Title: GJB1, Gap junction beta-1 protein, Homo sapiens

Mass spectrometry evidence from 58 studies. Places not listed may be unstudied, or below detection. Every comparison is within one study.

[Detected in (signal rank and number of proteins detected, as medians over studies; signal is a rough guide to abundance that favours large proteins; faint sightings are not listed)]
• brainstem | #1300 of 4000 (1 study)
• hepatocyte spheroids | #1500 of 3400 (2 studies, 1500 to 1600)
• MO3.13 cells | #1100 of 1600 (1 study)
• hepatocytes | #1800 of 4100 (7 studies, 1300 to 2100)
• liver | #2000 of 4800 (12 studies, middle half 1600 to 2500)
• SW480 and SW620 cells | #1900 of 3700 (1 study)
• liver spheroids | #2500 of 5900 (1 study)
• induced hepatocytes | #2600 of 5900 (1 study)
• SK-MEL-2 cells | #3400 of 6600 (1 study)
• SW480 cells | #3500 of 6800 (2 studies, 3000 to 4100)
• Huh7 cells (Homo sapiens with SARS coronavirus) | #3400 of 6500 (1 study)
• melanoma cells | #3700 of 7400 (1 study)
• HepG2 cells | #3900 of 7700 (8 studies, middle half 2300 to 5500)
• substantia nigra | #3400 of 5200 (1 study)
• SK-MEL-28 cells | #5300 of 11000 (1 study)
• SW620 cells | #4300 of 7200 (2 studies, 4200 to 4500)
• jejunal enteroids | #4300 of 6700 (1 study)
• Huh7 cells (Homo sapiens with Severe acute respiratory syndrome coronavirus 2) | #4600 of 7600 (1 study)
• metastatic pancreatic ductal adenocarcinoma tumor | #4400 of 7000 (1 study)
• Huh7 cells | #4600 of 7200 (4 studies, 2800 to 5700)
• WM239A cells | #4600 of 7200 (1 study)
• SW1463 cells | #5100 of 8600 (1 study)
• LS180 cells | #7400 of 11000 (1 study)

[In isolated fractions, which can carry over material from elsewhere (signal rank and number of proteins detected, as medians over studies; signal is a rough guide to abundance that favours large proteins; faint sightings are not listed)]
• spinal cord, synaptoneurosomes | #1300 of 5500 (1 study)

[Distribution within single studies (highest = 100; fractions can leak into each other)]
• hepatocytes 100, Kupffer cells 5
• SH-4 cells 100, SK-MEL-1 cells 85, G-361 cells 21, SK-MEL-3 cells 9, down to A375 cells 4

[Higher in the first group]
• human Huh7 hepatoma cells | 10 mM FAC vs untreated | 2.2× (n=4)
• human Huh7 hepatoma cells | 10 mM FAC with copper vs untreated | 1.7× (n=4)
• induced hepatocytes differentiated from human iPSCs in culture vs human induced pluripotent stem cells | induced hepatocytes vs iPSCs, both control | quantified only in iHep control (n=5)
• human Ff-I01 iPSCs differentiated into hepatocyte-like cells in 2D culture | day 11 of differentiation vs day 0 iPSCs | 3.3× (n=3)
• human Ff-I01 iPSCs differentiated into hepatocyte-like cells in 2D culture | day 13 of differentiation vs day 0 iPSCs | 14× (n=3)
• human Ff-I01 iPSCs differentiated into hepatocyte-like cells in 2D culture | day 17 of differentiation vs day 0 iPSCs | 80× (n=2)
• human Ff-I01 iPSCs differentiated into hepatocyte-like cells in 2D culture | day 21 of differentiation vs day 0 iPSCs | 40× (n=3)
• chronically BRAF-inhibitor adapted human K029A melanoma cells | pitavastatin (24 h) vs DMSO, in LacZ-expressing cells | 1.4× (n=3)
• human VCaP prostate cancer cells after 2 days in hormone-deprived medium | 1 nM R1881 for 28 h vs DMSO | 4.1× (n=3)

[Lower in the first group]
• human Calu-3 lung adenocarcinoma cells | ancestral SARS-CoV-2 (3 days) vs UV-inactivated ancestral virus | 1.4× (n=3)
• human Calu-3 lung adenocarcinoma cells | ancestral SARS-CoV-2 (3 days) vs not infected | 1.5× (n=3)
• human Calu-3 lung adenocarcinoma cells | alpha variant SARS-CoV-2 (3 days) vs not infected | 1.8× (n=3)
• human Calu-3 lung adenocarcinoma cells | ancestral SARS-CoV-2 (7 days) vs UV-inactivated ancestral virus | 1.4× (n=3); this study has 2 more such comparisons
• human HepG2 hepatoma cells | acetaminophen plus interleukin-6 vs interleukin-6 alone | 1.8× (n=3)
• human HepG2 hepatoma cells | diclofenac plus interleukin-6 vs interleukin-6 alone | 1.8× (n=3)
• human HepG2 hepatoma cells | acetaminophen vs DMSO vehicle | 2.3× (n=3)
• human HepG2 hepatoma cells | diclofenac vs DMSO vehicle | 2× (n=3)
• human Huh7 hepatoma cells | MERS-CoV infection (24 h) vs mock | 1.6× (n=3)
• human Ff-I01 iPSCs differentiated into hepatocyte-like cells in 2D culture | day 7 of differentiation vs day 0 iPSCs | 1.8× (n=3)
• human jejunal enteroids derived from adult stem cells | apical-out suspension culture vs Matrigel culture, both in differentiation medium for 6 days | 2.1× (n=4)
• human K029A melanoma cells | chronic BRAF-inhibitor resistant vs parental, both DMSO-treated | 5.8× (n=3)
• human K029A melanoma cells | pitavastatin plus GGPP vs pitavastatin alone, in BRAF-inhibitor resistant cells | 1.4× (n=3)
• early-stage non-small cell lung cancer tumours | squamous cell carcinoma vs adenocarcinoma | 2.5× (n=32)
• early-stage non-small cell lung cancer tumours | large cell carcinoma vs adenocarcinoma | 2.5× (n=22)
• human NCI-H1944 lung adenocarcinoma cells | IFN-γ (24 h) vs no IFN-γ, both with negative control siRNA | 2.1× (n=3)
• human NCI-H1944 lung adenocarcinoma cells | IFN-γ (48 h) vs no IFN-γ, both with negative control siRNA | 3× (n=3)
• human NCI-H1944 lung adenocarcinoma cells | IFN-γ (24 h) vs no IFN-γ, both with PTP4A1 siRNA | 2× (n=3)
• human NCI-H1944 lung adenocarcinoma cells | IFN-γ (48 h) vs no IFN-γ, both with PTP4A1 siRNA | 2.7× (n=3)
• patient-derived organoids from metastatic prostate cancer (line B110L) | olaparib plus abiraterone (24 h) vs untreated | 1.6× (n=2)

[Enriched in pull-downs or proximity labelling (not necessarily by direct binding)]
• immunoprecipitates from human HEK293T cells transfected with FLAG-tagged connexin 32 | anti-FLAG vs IgG isotype control pull-down, wild-type Cx32 | 800× (n=3)
• anti-FLAG pull-downs from human Huh7 cells expressing FLAG-tagged dengue virus envelope protein | wild-type envelope pull-down vs control pull-down | quantified only in Huh7 WT E (n=3)
• anti-FLAG pull-downs from human Huh7 cells expressing FLAG-tagged dengue virus envelope protein | E273T envelope pull-down vs control pull-down | quantified only in Huh7 E273T (n=3)

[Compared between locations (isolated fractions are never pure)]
• Homo sapiens | hepatic stellate cells vs hepatocytes | quantified only in Hepatocytes (n=3)
• Homo sapiens | liver sinusoidal endothelial cells vs hepatocytes | quantified only in Hepatocytes (n=3)